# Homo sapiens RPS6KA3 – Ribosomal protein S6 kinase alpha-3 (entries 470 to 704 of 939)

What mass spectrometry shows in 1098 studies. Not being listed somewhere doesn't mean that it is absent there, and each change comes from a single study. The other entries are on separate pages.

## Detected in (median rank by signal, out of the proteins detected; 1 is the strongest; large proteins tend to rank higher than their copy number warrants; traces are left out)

- exocrine pancreas parenchyma [no. 1500 of 2500 (1 study)]
- SK-OV-3 cells [no. 2000 of 4400 (4 studies, 970 to 2200)]
- pericytes (Homo sapiens with Human immunodeficiency virus 1 with Severe acute respiratory syndrome coronavirus 2) [no. 2400 of 6500 (1 study)]
- Kasumi-1 cells [no. 2000 of 4500 (3 studies, 1300 to 2600)]
- skeletal muscle myotubes [no. 1800 of 3400 (2 studies, 1200 to 2400)]
- lung endothelial cells [no. 2800 of 8500 (1 study)]
- iPSC-derived cardiac cells [no. 2500 of 6800 (1 study)]
- Panc-1 cells [no. 2500 of 6600 (5 studies, 1600 to 2700)]
- 22Rv1 cells [no. 2200 of 5100 (8 studies, middle half 1700 to 2700)]
- neural stem cells [no. 2800 of 8400 (2 studies, 2200 to 3400)]
- kidney endothelial cells [no. 2800 of 8500 (1 study)]
- HL-60 cells [no. 2300 of 5500 (4 studies, 1100 to 2400)]
- retina [no. 2000 of 4100 (2 studies, 820 to 3100)]
- N/TERT keratinocytes [no. 2100 of 4700 (1 study)]
- bone marrow [no. 1900 of 3800 (2 studies, 1300 to 2500)]
- DAOY cells [no. 2400 of 5900 (2 studies, 1500 to 3300)]
- iPSC-derived cortical neurons [no. 2100 of 4600 (1 study)]
- pericytes (Homo sapiens with Severe acute respiratory syndrome coronavirus 2) [no. 2500 of 6500 (1 study)]
- myoblasts [no. 1600 of 2700 (2 studies, 1200 to 2000)]
- SK-N-BE(2) cells (Homo sapiens with Human alphaherpesvirus 3) [no. 2300 of 5600 (1 study)]
- OV81.2 cells [no. 2600 of 7200 (1 study)]
- brainstem organoids [no. 1700 of 3000 (1 study)]
- HFFF-TERT fibroblasts (Homo sapiens with human cytomegalovirus) [no. 2400 of 5800 (1 study)]
- SUM159PT cells [no. 2400 of 6000 (4 studies, 1600 to 2700)]
- 786-O cells [no. 1500 of 2200 (1 study)]
- SK-MEL-2 cells [no. 2500 of 6600 (1 study)]
- U2OS cells [no. 2600 of 6700 (12 studies, middle half 1900 to 2900)]
- ML-2 cells [no. 2400 of 5800 (1 study)]
- skull [no. 2000 of 4200 (2 studies, 1400 to 2700)]
- Hs 578T cells [no. 2400 of 5600 (2 studies, 1500 to 3300)]
- WPMY-1 cells [no. 1700 of 3100 (1 study)]
- low-density neutrophils [no. 1800 of 3200 (1 study)]
- IGROV1 cells [no. 2300 of 5200 (1 study)]
- left ventricle [no. 2200 of 4700 (4 studies, 2000 to 2600)]
- THP-1 cells [no. 2200 of 4800 (15 studies, middle half 1800 to 2500)]
- gingival crevicular fluid (Homo sapiens with microbial community) [no. 1600 of 2500 (1 study)]
- SW480 and SW620 cells [no. 1900 of 3700 (1 study)]
- Tig120 fibroblasts [no. 1900 of 3500 (1 study)]
- BT-474 cells [no. 2400 of 5800 (4 studies, 2000 to 3400)]
- colon submucosa/wall [no. 1800 of 3000 (1 study)]
- myocardium [no. 2500 of 6000 (1 study)]
- myotubes [no. 1900 of 3500 (2 studies, 1100 to 2600)]
- pancreatic stellate cells [no. 2100 of 4200 (1 study)]
- jejunal enteroids [no. 2600 of 6700 (1 study)]
- anterior lens capsule [no. 2400 of 5500 (1 study)]
- neuroblastoma cells [no. 2000 of 3800 (1 study)]
- astrocytes (Homo sapiens with Severe acute respiratory syndrome coronavirus 2) [no. 2400 of 5600 (1 study)]
- RERF-LC-KJ cells [no. 1900 of 3300 (1 study)]
- prostate cancer organoids [no. 2700 of 7100 (1 study)]
- HFF-1 cells (Homo sapiens with Human betaherpesvirus 5) [no. 2300 of 5100 (1 study)]
- BLM cells [no. 2900 of 7700 (1 study)]
- valve interstitial cells [no. 2800 of 7600 (1 study)]
- thoracic aorta [no. 2700 of 6800 (1 study)]
- choroid plexus organoids [no. 2600 of 6300 (1 study)]
- T47D cells [no. 2500 of 5800 (2 studies, 1900 to 3100)]
- colon cancer cells [no. 2600 of 6100 (1 study)]
- aortic endothelial cells [no. 2600 of 6100 (2 studies, 2300 to 2900)]
- intestinal epithelial cell monolayers [no. 2400 of 5500 (1 study)]
- cancer-associated fibroblasts [no. 2700 of 6700 (2 studies, 2400 to 3000)]
- teratoma [no. 1900 of 3400 (1 study)]
- Hep3B2.1-7 cells [no. 2700 of 6600 (1 study)]
- HFFF-TERT fibroblasts [no. 2700 of 6900 (2 studies, 2200 to 3200)]
- iPSC-derived cardiomyocytes [no. 2600 of 6000 (5 studies, 1000 to 3300)]
- VM-Cub-1 cells [no. 1600 of 2400 (1 study)]
- OVCAR-8 cells [no. 2600 of 6000 (1 study)]
- LGG275 astrocytoma cells [no. 2400 of 5300 (1 study)]
- MUTZ-3 cells [no. 2100 of 4200 (1 study)]
- 143B cells [no. 2200 of 4500 (1 study)]
- spleen [no. 1900 of 3200 (1 study)]
- AGS cells [no. 2400 of 5300 (3 studies, 2300 to 3600)]
- RD cells [no. 2900 of 7700 (2 studies, 2800 to 3100)]
- pluripotent stem cells [no. 2500 of 5600 (1 study)]
- substantia nigra [no. 2400 of 5000 (2 studies, 1500 to 3300)]
- keratinocytes [no. 2200 of 4200 (4 studies, 1700 to 2400)]
- HFFF-TERT fibroblasts (Homo sapiens with Vaccinia virus) [no. 2800 of 6900 (2 studies, 2300 to 3300)]
- MDA-MB-468 cells [no. 2800 of 6700 (3 studies, 2600 to 3200)]
- myoblasts (Homo sapiens with Zika virus) [no. 1900 of 3300 (1 study)]
- liver endothelial cells [no. 3100 of 8400 (1 study)]
- oral squamous cell carcinoma [no. 2300 of 4600 (1 study)]
- LN-229 cells [no. 1800 of 2900 (1 study)]
- SU-DIPGXIII cells [no. 1700 of 2600 (1 study)]
- visceral adipose tissue [no. 1700 of 2500 (1 study)]
- HFF-1 cells [no. 2300 of 4700 (4 studies, 520 to 2800)]
- diffuse intrinsic pontine glioma cells [no. 1700 of 2600 (1 study)]
- vertebra [no. 2600 of 5700 (1 study)]
- MDA-MB-415 cells [no. 2200 of 4000 (1 study)]
- H1975 cells [no. 1900 of 3000 (1 study)]
- Huh7 xenograft tumor (Homo sapiens with Mus musculus) [no. 2300 of 4400 (1 study)]
- kidney [no. 2200 of 3900 (5 studies, 1100 to 2800)]
- SH-SY5Y cells [no. 3000 of 7500 (12 studies, middle half 2400 to 3200)]
- MCF7 and T47D cells [no. 3000 of 7400 (1 study)]
- DLD-1 cells [no. 2400 of 4600 (7 studies, 1700 to 3300)]
- astrocytes (Homo sapiens with Human immunodeficiency virus 1 with Severe acute respiratory syndrome coronavirus 2) [no. 2600 of 5600 (1 study)]
- medulla oblongata [no. 1900 of 2900 (1 study)]
- blood outgrowth endothelial cells [no. 3200 of 8300 (1 study)]
- BE(2)-C cells [no. 3000 of 7400 (1 study)]
- Mast97 cells [no. 3300 of 8700 (1 study)]
- Hs 766T cells [no. 1800 of 2700 (1 study)]
- femoral artery [no. 2100 of 3600 (1 study)]
- low-grade serous ovarian cancer cells [no. 2100 of 3400 (1 study)]
- induced hepatocytes [no. 2800 of 5900 (1 study)]
- hepatic progenitor cells [no. 2100 of 3400 (1 study)]
- umbilical vein endothelial cells [no. 2800 of 5900 (3 studies, 820 to 3700)]
- cardiac microtissues [no. 1900 of 2800 (1 study)]
- OMM2.3 cells [no. 2100 of 3300 (1 study)]
- DKFZ-BT40 cells [no. 2700 of 5600 (1 study)]
- cardiac endothelial cells [no. 3300 of 8400 (1 study)]
- OKF6/TERT1 cells [no. 2300 of 4100 (1 study)]
- A431/CCKBR cells [no. 2200 of 3500 (1 study)]
- hCMEC/D3 cells [no. 2700 of 5500 (2 studies, 1800 to 3600)]
- CaOV3 cells [no. 2600 of 5000 (1 study)]
- urinary bladder [no. 2500 of 4600 (1 study)]
- MAST109 cells [no. 3400 of 8700 (1 study)]
- SK-MEL-239 cells [no. 2500 of 4700 (1 study)]
- A1847 cells [no. 2500 of 4400 (1 study)]
- meninges [no. 2100 of 3100 (1 study)]
- astrocytes [no. 2600 of 4800 (2 studies)]
- WaGa cells (Homo sapiens with Merkel cell polyomavirus) [no. 2400 of 4200 (1 study)]
- differentiated neural progenitor cells [no. 2900 of 5900 (1 study)]
- SK-HEP-1 cells [no. 2300 of 3600 (1 study)]
- OVCAR-3 cells [no. 3500 of 8700 (2 studies, 2600 to 4400)]
- HT-1080 cells [no. 2700 of 5000 (5 studies, 2100 to 3500)]
- Expi293F cells [no. 2200 of 3400 (1 study)]
- subcutaneous adipose tissue [no. 2600 of 4800 (2 studies, 2400 to 2800)]
- K029A cells [no. 3100 of 6600 (1 study)]
- OE33 cells [no. 2300 of 3700 (1 study)]
- iPSC-derived midbrain dopaminergic neurons [no. 3100 of 6800 (2 studies, 2300 to 4000)]
- primary hepatocytes [no. 2800 of 5400 (2 studies, 2500 to 3100)]
- ES-2 cells [no. 2700 of 4800 (1 study)]
- glioblastoma cells [no. 3200 of 6800 (4 studies, 2400 to 3600)]
- hepatocyte spheroids [no. 2200 of 3400 (2 studies, 2000 to 2400)]
- HBEC3-KT cells [no. 2600 of 4600 (1 study)]
- IMR-90 cells [no. 3300 of 7500 (1 study)]
- coronary artery endothelial cells [no. 2700 of 4800 (1 study)]
- HFFF-TERT fibroblasts (Homo sapiens with Human betaherpesvirus 5) [no. 3300 of 7000 (2 studies, 3000 to 3500)]
- PeTa cells [no. 2400 of 3700 (1 study)]
- pheochromocytoma cells [no. 2400 of 3600 (1 study)]
- aortic valve [no. 2400 of 3800 (1 study)]
- SK-N-BE(2)-C cells [no. 2700 of 4700 (1 study)]
- heart [no. 2600 of 4300 (2 studies, 2500 to 2700)]
- QH cells [no. 2400 of 3500 (1 study)]
- olfactory mucosa [no. 2300 of 3300 (1 study)]
- LPS141 cells [no. 3200 of 6600 (1 study)]
- BxPC-3 cells [no. 2300 of 3400 (2 studies)]
- epidermis of skin equivalent [no. 2400 of 3700 (1 study)]
- NCI-H1650 cells [no. 2300 of 3300 (1 study)]
- NCI-H292 cells [no. 3100 of 6000 (1 study)]
- SeAx cells [no. 2400 of 3500 (1 study)]
- right atrial appendage [no. 2500 of 3900 (1 study)]
- embryonic stem cells [no. 3900 of 9300 (2 studies, 3700 to 4100)]
- KURAMOCHI cells [no. 2900 of 5100 (1 study)]
- SK-BR-3 cells [no. 3100 of 5700 (2 studies, 3000 to 3100)]
- hippocampal graft (Homo sapiens with Mus musculus) [no. 3600 of 7600 (1 study)]
- induced pluripotent stem cells [no. 3600 of 7800 (10 studies, middle half 3000 to 4300)]
- carotid atherosclerotic plaque [no. 2700 of 4400 (1 study)]
- MKL-1 cells (Homo sapiens with Merkel cell polyomavirus) [no. 2600 of 3900 (1 study)]
- proximal tubular epithelial cells [no. 3300 of 6400 (1 study)]
- Ewing sarcoma xenograft tumors (Homo sapiens with Mus musculus) [no. 3100 of 5600 (1 study)]
- hepatocytes [no. 2800 of 4500 (3 studies, 2700 to 2900)]
- prefrontal cortex [no. 3900 of 8500 (1 study)]
- luminal progenitor cells [no. 3200 of 5800 (1 study)]
- aortic smooth muscle cells [no. 3100 of 5300 (1 study)]
- frontal cortex [no. 3100 of 5300 (2 studies, 1800 to 4400)]
- KMS-34 cells [no. 2900 of 4700 (1 study)]
- BT40 cells [no. 2900 of 4600 (1 study)]
- NIH:OVCAR-3 cells [no. 3000 of 4900 (1 study)]
- PEO1 cells [no. 3400 of 6300 (1 study)]
- skin tumor [no. 3500 of 6500 (1 study)]
- NCI-H2030 cells [no. 3500 of 6200 (1 study)]
- MDA-MB-231-LM2 cells [no. 3300 of 5600 (1 study)]
- limbal epithelial stem cells [no. 2900 of 4100 (1 study)]
- low-grade serous ovarian carcinoma cell lines [no. 3300 of 5500 (1 study)]
- SU.86.86 cells [no. 4000 of 7900 (1 study)]
- interventricular septum [no. 3300 of 5400 (1 study)]
- KYSE-270 cells [no. 4200 of 8300 (1 study)]
- high-grade glioma [no. 3100 of 4600 (1 study)]
- cultured adipocytes [no. 3700 of 6000 (1 study)]
- brain [no. 3400 of 5100 (3 studies, 2400 to 3500)]
- cerebral cortex [no. 3600 of 5600 (3 studies, 3400 to 3600)]
- HCT-15 cells [no. 3700 of 5900 (2 studies, 3600 to 3800)]
- perirhinal cortex [no. 3400 of 4900 (1 study)]
- testis [no. 3700 of 5700 (1 study)]
- CA1 region of hippocampus [no. 3700 of 5300 (1 study)]
- fibroblasts (Homo sapiens with Human betaherpesvirus 5) [no. 4200 of 6900 (1 study)]
- hippocampus [no. 3700 of 5300 (1 study)]
- blastocyst [no. 3900 of 5800 (1 study)]
- double-positive cells [no. 4000 of 5800 (1 study)]
- medulloblastoma [no. 4600 of 7700 (2 studies, 3800 to 5400)]
- OV231 cells [no. 4500 of 7200 (1 study)]
- hESC-derived organoids [no. 4600 of 7200 (1 study)]
- medulloblastoma tumor [no. 5500 of 8300 (1 study)]

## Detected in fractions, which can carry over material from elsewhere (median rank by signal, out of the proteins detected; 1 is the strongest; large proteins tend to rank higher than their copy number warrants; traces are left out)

- virions (Zaire ebolavirus with Homo sapiens) [no. 230 of 3300 (1 study)]
- Huh7 cells, cytoplasm [no. 300 of 5700 (1 study)]
- MIHA cells, extracellular vesicles [no. 230 of 1800 (1 study)]
- foreskin fibroblasts, cytoplasm [no. 610 of 5900 (1 study)]
- HEK293 cells, cytosol [no. 560 of 3500 (1 study)]
- KE-37 cells, centrosomes [no. 530 of 3000 (1 study)]
- neutrophils, cytosol [no. 390 of 1500 (1 study)]
- HEK293T cells, microsomes [no. 820 of 6400 (1 study)]
- fibroblasts, cytosol [no. 850 of 6100 (1 study)]
- Huh7 cells, culture medium [no. 410 of 1400 (1 study)]
- K562 cells, lysosomal insoluble fraction [no. 660 of 3600 (1 study)]
- K562 cells, NP-40-soluble fraction [no. 830 of 5400 (1 study)]
- fibroblasts, cytosol (Homo sapiens with Murine respirovirus) [no. 870 of 5900 (1 study)]
- HEK293 cells, soluble fraction [no. 800 of 4200 (1 study)]
- NCI-H358 cells in decellularized lung scaffold, extracellular matrix extract (Homo sapiens with Rattus norvegicus) [no. 880 of 3000 (1 study)]
- 16HBE14o- cells, microvesicles [no. 1000 of 3800 (1 study)]
- SHEP21N cells, membranes [no. 940 of 3200 (1 study)]
- HEK293F cells, cytoplasm [no. 1300 of 5700 (1 study)]
- PC-3 cells, extracellular vesicles [no. 1000 of 3600 (1 study)]
- engineered vascular tissue, ECM-enriched extract (guanidine) [no. 1700 of 7800 (1 study)]
- LAPC-4 cells, extracellular vesicles [no. 1500 of 5600 (1 study)]
- engineered vascular tissue, soluble extract [no. 2000 of 8100 (1 study)]
- IMR-90 cells, soluble fraction [no. 1900 of 7100 (1 study)]

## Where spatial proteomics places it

- cytosol [U2OS cells, HEK293 cells, SGBS adipocytes, SGBS preadipocytes, THP-1 cells, iNeurons, iPSC-CMs, A549 cells]

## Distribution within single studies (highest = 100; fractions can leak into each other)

- pleura cancer cell lines 100, thyroid cancer cells 71, large intestine cancer cell lines 54, kidney cancer cell lines 53, down to autonomic ganglia cancer cell lines 25
- ABC-1 cells 100, PC-3 cells 23, RERF-LC-KJ cells 18
- HCC1569 cells 100, HCC1954 cells 98, HCC70 cells 67, MCF7 cells 55, down to LCC2 cells 44
- SUM149PT cells 100, MDA-MB-157 cells 47, MCF7 cells 47, CAL-51 cells 44, down to T47D cells 21
- MDA-MB-231 cells 100, MDA-MB-468 cells 57, SUM185PE cells 52, BT-549 cells 52, down to MDA-MB-453 cells 33
- Kupffer cells 100, liver sinusoidal endothelial cells 35, hepatic stellate cells 26, hepatocytes 15
- foreskin fibroblasts 100, embryoid bodies 60, induced pluripotent stem cells 48
- HT-29 cells 100, RKO cells 77, induced pluripotent stem cells 43
- embryoid bodies 100, foreskin fibroblasts 91, embryonic stem cells 53
- embryoid bodies 100, foreskin fibroblasts 75, embryonic stem cells 50
- KOPN-8 cells cell surface 100, BEL-1 cells cell surface 66, SEM cells cell surface 26, BV-173 cells cell surface 16, down to RS4;11 cells cell surface 7
- SET-2 cells 100, OCI-AML3 cells 96, SKM-1 cells 91, KG-1 cells 86, down to THP-1 cells 18
- SH-4 cells 100, A375 cells 88, SK-MEL-1 cells 55, RPMI-7951 cells 38, down to SK-MEL-3 cells 15
- TALL-104 cells 100, Kasumi-10 cells 72, TANOUE cells 70, MOLT-13 cells 67, down to SUP-B15 cells 23
- TT cells 100, COR-L24 cells 16, SU.86.86 cells 6, KYSE-270 cells 6
- CAL-33 cells 100, SK-N-AS cells 96, HEK293T cells 55, Jurkat cells 40
- stromal vascular fraction 100, white adipose tissue 59, adipocytes 45
- Huh7 cells 100, SNU-182 cells 88, HepG2 cells 50, PLC/PRF/5 cells 40, down to Hep3B cells 1
- NCI-H1975 cells 100, K562 cells 87, A431 cells 77, SK-MEL-2 cells 53, down to BLM cells 23
- U266 cells extracellular vesicles 100, MM.1S cells extracellular vesicles 36, H929 cells extracellular vesicles 35